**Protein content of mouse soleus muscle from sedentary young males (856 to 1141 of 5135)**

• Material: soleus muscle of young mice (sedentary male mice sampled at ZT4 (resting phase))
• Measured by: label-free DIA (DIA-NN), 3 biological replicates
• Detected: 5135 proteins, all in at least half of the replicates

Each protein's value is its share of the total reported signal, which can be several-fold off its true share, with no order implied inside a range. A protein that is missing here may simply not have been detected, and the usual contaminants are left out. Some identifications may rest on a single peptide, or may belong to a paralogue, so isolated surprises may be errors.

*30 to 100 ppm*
Gene name,Name
Abcb9,ABC-type oligopeptide transporter ABCB9
Abra,Actin-binding Rho-activating protein
Acaa1a,"3-ketoacyl-CoA thiolase A, peroxisomal"
Acad9,"Complex I assembly factor ACAD9, mitochondrial"
Acss1,"Acetyl-coenzyme A synthetase 2-like, mitochondrial"
Actg1,"Actin, gamma, cytoplasmic 1"
Acyp1,Acylphosphatase
Add3,Class II aldolase/adducin N-terminal domain-containing protein
Adipoq,Adiponectin
Ahnak2,AHNAK nucleoprotein 2
Aimp1,Aminoacyl tRNA synthase complex-interacting multifunctional protein 1
Ak2,"Adenylate kinase 2, mitochondrial"
Akr1a1,Aldo-keto reductase family 1 member A1
Aldh7a1,Alpha-aminoadipic semialdehyde dehydrogenase
Ambp,Protein AMBP
Ank1,Ankyrin-1
Anxa1,Annexin A1
Ap1m1,AP-1 complex subunit mu-1
Apip,Methylthioribulose-1-phosphate dehydratase
Apoc1,Apolipoprotein C-I
Arl8b,ADP-ribosylation factor-like protein 8B
Armt1,Damage-control phosphatase ARMT1
Arpc2,Actin-related protein 2/3 complex subunit 2
Arpc3,Actin-related protein 2/3 complex subunit 3
Arpc4,Actin-related protein 2/3 complex subunit 4
Aspscr1,Tether containing UBX domain for GLUT4
Atad3a,ATPase family AAA domain-containing protein 3A
Atg3,Ubiquitin-like-conjugating enzyme ATG3
Atic,Bifunctional purine biosynthesis protein ATIC
Atp1b3,Sodium/potassium-transporting ATPase subunit beta-3
Atp2b1,Plasma membrane calcium-transporting ATPase 1
Bag6,Large proline-rich protein BAG6
Bckdha,2-oxoisovalerate dehydrogenase subunit alpha
Birc6,Dual E2 ubiquitin-conjugating enzyme/E3 ubiquitin-protein ligase BIRC6
Blvra,Biliverdin reductase A
Blvrb,Flavin reductase (NADPH)
Bnip1,Vesicle transport protein SEC20
Btf3,Transcription factor BTF3
C3,Complement C3
Ca1,Carbonic anhydrase 1
Cald1,Caldesmon 1
Calu,Calumenin
Camk2b,calcium/calmodulin-dependent protein kinase
Camk2g,Calcium/calmodulin-dependent protein kinase type II subunit gamma
Cap2,Adenylyl cyclase-associated protein 2
Capn1,Calpain-1 catalytic subunit
Capns1,Calpain small subunit 1
Capza1,F-actin-capping protein subunit alpha
Cbr1,Carbonyl reductase [NADPH] 1
Cbr3,Carbonyl reductase [NADPH] 3
Cbr4,3-oxoacyl-[acyl-carrier-protein] reductase
Cbx3,Chromobox protein homolog 3
Cct2,T-complex protein 1 subunit beta
Cct3,T-complex protein 1 subunit gamma
Cct5,T-complex protein 1 subunit epsilon
Cct6a,T-complex protein 1 subunit zeta
Cct8,T-complex protein 1 subunit theta
Cd81,CD81 antigen
Chchd10,CHCH domain-containing protein
Chmp6,Charged multivesicular body protein 6
Cilp2,Cartilage intermediate layer protein 2
Cisd2,CDGSH iron-sulfur domain-containing protein 2
Ckb,Creatine kinase B-type
Cmpk1,UMP-CMP kinase
Cmya5,Cardiomyopathy-associated protein 5
Cndp2,Cytosolic non-specific dipeptidase
Col4a1,Collagen alpha-1(IV) chain
Comp,Cartilage oligomeric matrix protein
Cops2,COP9 signalosome complex subunit 2
Cops4,COP9 signalosome complex subunit 4
Coq5,"2-methoxy-6-polyprenyl-1,4-benzoquinol methylase, mitochondrial"
Cse1l,Exportin-2
Ctsb,Cathepsin B
Cyb5a,Cytochrome b5
Dctn1,Dynactin subunit 1
Ddah2,Putative hydrolase DDAH2
Ddb1,DNA damage-binding protein 1
Ddx17,Probable ATP-dependent RNA helicase DDX17
Ddx3y,ATP-dependent RNA helicase DDX3Y
Denr,Density-regulated protein
Dglucy,"D-glutamate cyclase, mitochondrial"
Dhx9,ATP-dependent RNA helicase A
Diablo,Diablo IAP-binding mitochondrial protein
Diaph1,Protein diaphanous homolog 1
Dnaja2,DnaJ homolog subfamily A member 2
Dnajb2,DnaJ homolog subfamily B member 2
Dnajc11,DnaJ homolog subfamily C member 11
Dtymk,Thymidylate kinase
Dync1i2,Cytoplasmic dynein 1 intermediate chain 2
Dync1li1,Cytoplasmic dynein 1 light intermediate chain 1
Dysf,Dysferlin
Ecpas,Proteasome adapter and scaffold protein ECM29
Eea1,Early endosome antigen 1
Ehd4,EH domain-containing protein 4
Eif1,SUI1 domain-containing protein
Eif2b1,Translation initiation factor eIF2B subunit alpha
Eif2s3x,"Eukaryotic translation initiation factor 2 subunit 3, X-linked"
Eif3a,Eukaryotic translation initiation factor 3 subunit A
Eloc,Elongin-C
Emc1,ER membrane protein complex subunit 1
Endog,"Endonuclease G, mitochondrial"
Ethe1,"Persulfide dioxygenase ETHE1, mitochondrial"
Fahd2a,"Oxaloacetate tautomerase Fahd2a, mitochondrial"
Fech,"Ferrochelatase, mitochondrial"
Fga,Fibrinogen alpha chain
Flot1,Flotillin-1
Fth1,Ferritin heavy chain
Fundc2,FUN14 domain-containing protein 2
Fxr1,RNA-binding protein FXR1
Gars1,Glycine--tRNA ligase
Gcdh,"Glutaryl-CoA dehydrogenase, mitochondrial"
Gcsh,Glycine cleavage system H protein
Gdi1,Rab GDP dissociation inhibitor alpha
Get3,ATPase GET3
Glod4,Glyoxalase domain-containing protein 4
Gltp,Glycolipid transfer protein
Gmpr,GMP reductase 1
Gpd1l,Glycerol-3-phosphate dehydrogenase 1-like protein
Gpd2,"Glycerol-3-phosphate dehydrogenase, mitochondrial"
Gstz1,Maleylacetoacetate isomerase
H1-5,Histone H1.5
Hagh,"Hydroxyacylglutathione hydrolase, mitochondrial"
Hars2,"Histidine--tRNA ligase, mitochondrial"
Hnrnpu,Heterogeneous nuclear ribonucleoprotein U
Homer1,Homer protein homolog 1
Hsp90aa1,Heat shock protein HSP 90-alpha
Hspa1a,Heat shock 70 kDa protein 1A
Huwe1,E3 ubiquitin-protein ligase HUWE1
Iars2,"Isoleucine--tRNA ligase, mitochondrial"
Igkc,If kappa light chain
Ilk,Scaffold protein ILK
Impa1,Inositol-1-monophosphatase
Ipo5,Importin-5
Itih5,Inter-alpha-trypsin inhibitor heavy chain H5
Itpa,Inosine triphosphate pyrophosphatase
Kera,Keratocan
Kpna4,Importin subunit alpha-3
Kpnb1,Importin subunit beta-1
Lamb1,Laminin subunit beta-1
Lbr,Delta(14)-sterol reductase LBR
Lmnb2,Lamin-B2
Lmod3,Leiomodin-3
Lpl,Lipoprotein lipase
Lrrc39,Leucine-rich repeat-containing protein 39
Map2k6,Dual specificity mitogen-activated protein kinase kinase 6
Map3k20,Protein kinase domain-containing protein
Mccc1,"Methylcrotonoyl-CoA carboxylase subunit alpha, mitochondrial"
Mccc2,"Methylcrotonoyl-CoA carboxylase beta chain, mitochondrial"
Mcts1,Malignant T-cell-amplified sequence 1
Mecr,"Enoyl-[acyl-carrier-protein] reductase, mitochondrial"
Metap2,Methionine aminopeptidase 2
Mfap2,Microfibrillar-associated protein 2
Mgst3,"Glutathione S-transferase 3, mitochondrial"
Micos10,MICOS complex subunit Mic10
Micu2,"Calcium uptake protein 2, mitochondrial"
Mlf1,Myeloid leukemia factor 1
Mlycd,"Malonyl-CoA decarboxylase, mitochondrial"
Mpst,3-mercaptopyruvate sulfurtransferase
Mrpl12,Large ribosomal subunit protein bL12m
Msra,Mitochondrial peptide methionine sulfoxide reductase
Mtap,S-methyl-5'-thioadenosine phosphorylase
Mtarc2,Mitochondrial amidoxime reducing component 2
Mtatp6,ATP synthase F(0) complex subunit a
Mthfd1,"C-1-tetrahydrofolate synthase, cytoplasmic"
Mylk2,"Myosin light chain kinase 2, skeletal/cardiac muscle"
Myo18a,Unconventional myosin-XVIIIa
Myo1c,Unconventional myosin-Ic
Nap1l4,Nucleosome assembly protein 1-like 4
Naxd,ATP-dependent (S)-NAD(P)H-hydrate dehydratase
Nefm,Neurofilament medium polypeptide
Nqo1,NAD(P)H dehydrogenase [quinone] 1
Numa1,Nuclear mitotic apparatus protein 1
Nup214,Nuclear pore complex protein Nup214
Ociad1,OCIA domain-containing protein 1
Opa1,Dynamin-type G domain-containing protein
Pa2g4,Proliferation-associated protein 2G4
Pabpc4,Polyadenylate-binding protein
Pam16,Mitochondrial import inner membrane translocase subunit TIM16
Pank4,4'-phosphopantetheine phosphatase
Pbxip1,Pre-B-cell leukemia transcription factor-interacting protein 1
Pcp4l1,Purkinje cell protein 4-like protein 1
Pdcd5,Programmed cell death protein 5
Pdcd6ip,Programmed cell death 6-interacting protein
Pdia6,Protein disulfide-isomerase A6
Pdk4,"[Pyruvate dehydrogenase (acetyl-transferring)] kinase isozyme 4, mitochondrial"
Pdpr,"Pyruvate dehydrogenase phosphatase regulatory subunit, mitochondrial"
Pgd,"6-phosphogluconate dehydrogenase, decarboxylating"
Phka1,"Phosphorylase b kinase regulatory subunit alpha, skeletal muscle isoform"
Phka2,"Phosphorylase b kinase regulatory subunit alpha, liver isoform"
Phkg1,"Phosphorylase b kinase gamma catalytic chain, skeletal muscle/heart isoform"
Pkia,cAMP-dependent protein kinase inhibitor alpha
Pmpca,Mitochondrial-processing peptidase subunit alpha
Ppib,Peptidyl-prolyl cis-trans isomerase B
Ppm1b,Protein phosphatase 1B
Ppp1r3a,Protein phosphatase 1 regulatory subunit 3A
Ppp1r7,Protein phosphatase 1 regulatory subunit 7
Ppp2ca,Serine/threonine-protein phosphatase 2A catalytic subunit alpha isoform
Ppp2cb,Serine/threonine-protein phosphatase 2A catalytic subunit beta isoform
Prkar1a,cAMP-dependent protein kinase type I-alpha regulatory subunit
Prkcq,Protein kinase C theta type
Prss59,1700074P13Rik protein
Prx,Periaxin
Prxl2b,Prostamide/prostaglandin F synthase
Psmb5,Proteasome subunit beta type-5
Psmc1,26S proteasome regulatory subunit 4
Psmc2,26S proteasome regulatory subunit 7
Psmc3,26S proteasome regulatory subunit 6A
Psmd1,26S proteasome non-ATPase regulatory subunit 1
Psmd13,26S proteasome non-ATPase regulatory subunit 13
Psmd4,26S proteasome non-ATPase regulatory subunit 4
Psmd6,26S proteasome non-ATPase regulatory subunit 6
Psmd8,26S proteasome non-ATPase regulatory subunit 8
Psmd9,26S proteasome non-ATPase regulatory subunit 9
Ptges2,Prostaglandin E synthase 2
Ptges3,Prostaglandin E synthase 3
Ptgr2,Prostaglandin reductase 2
Ptrh2,"Peptidyl-tRNA hydrolase 2, mitochondrial"
Q3THJ6,Uncharacterized protein
Rab14,Ras-related protein Rab-14
Rab2a,Ras-related protein Rab-2A
Rab33b,Ras-related protein Rab-33B
Rab7a,Ras-related protein Rab-7a
Rap1a,Ras-related protein Rap-1A
Rdx,Radixin
Rnh1,Ribonuclease inhibitor
Rpap3,RNA polymerase II-associated protein 3
Rpl17,Large ribosomal subunit protein uL22
Rpl19,Large ribosomal subunit protein eL19
Rpl24,Large ribosomal subunit protein eL24
Rpl27,Large ribosomal subunit protein eL27
Rpl35,Large ribosomal subunit protein uL29
Rpl7a,Large ribosomal subunit protein eL8
Rpl8,Large ribosomal subunit protein uL2
Rpl9,Large ribosomal subunit protein uL6
Rps14,Small ribosomal subunit protein uS11
Rps21,Small ribosomal subunit protein eS21
Rps27,Small ribosomal subunit protein eS27
Rsu1,Ras suppressor protein 1
Rtn4ip1,"NAD(P)H oxidoreductase RTN4IP1, mitochondrial"
RTRAF,"RNA transcription, translation and transport factor protein"
S100a11,Protein S100-A11
Sar1b,Small COPII coat GTPase SAR1B
Sars1,"Serine--tRNA ligase, cytoplasmic"
Sbk2,Serine/threonine-protein kinase SBK2
Scrn2,Secernin-2
Sdr39u1,Epimerase family protein SDR39U1
Septin8,Septin-8
Serbp1,SERPINE1 mRNA-binding protein 1
Sgcd,Delta-sarcoglycan
Skp1,S-phase kinase-associated protein 1
Slc27a1,Long-chain fatty acid transport protein 1
Slc30a9,"Proton-coupled zinc antiporter SLC30A9, mitochondrial"
Sorbs1,Sorbin and SH3 domain containing 1
Sorbs2,NArgBP2
Speg,Striated muscle-specific serine/threonine-protein kinase
Spryd4,SPRY domain-containing protein 4
Sptbn1,"Spectrin beta chain, non-erythrocytic 1"
Stoml2,"Stomatin-like protein 2, mitochondrial"
Stub1,E3 ubiquitin-protein ligase CHIP
Suclg2,"Succinate--CoA ligase [GDP-forming] subunit beta, mitochondrial"
Surf4,Surfeit locus protein 4
Synj2bp,Synaptojanin-2-binding protein
Tcp1,T-complex protein 1 subunit alpha
Tgm2,Protein-glutamine gamma-glutamyltransferase 2
Thop1,Thimet oligopeptidase
Timm21,Mitochondrial import inner membrane translocase subunit Tim21
Tkt,Transketolase
Tmem65,Transmembrane protein 65
Tnmd,Tenomodulin
Tom1,Target of Myb1 membrane trafficking protein
Tpp2,Tripeptidyl-peptidase 2
Trim54,Tripartite motif-containing protein 54
Tst,Thiosulfate sulfurtransferase
Txn2,"Thioredoxin, mitochondrial"
Txndc17,Thioredoxin domain-containing protein 17
Txnl1,Thioredoxin-like protein 1
Ube2d2,Ubiquitin-conjugating enzyme E2 D2
Ube2m,NEDD8-conjugating enzyme Ubc12
Ubr4,E3 ubiquitin-protein ligase UBR4
Uqcc1,Ubiquinol-cytochrome c reductase complex assembly factor 1
Usp14,Ubiquitin carboxyl-terminal hydrolase 14
Vps13c,Intermembrane lipid transfer protein VPS13C
Vwa8,von Willebrand factor A domain-containing protein 8
Xpnpep1,Xaa-Pro aminopeptidase 1
Ybx3,Csda protein
Ywhab,14-3-3 protein beta/alpha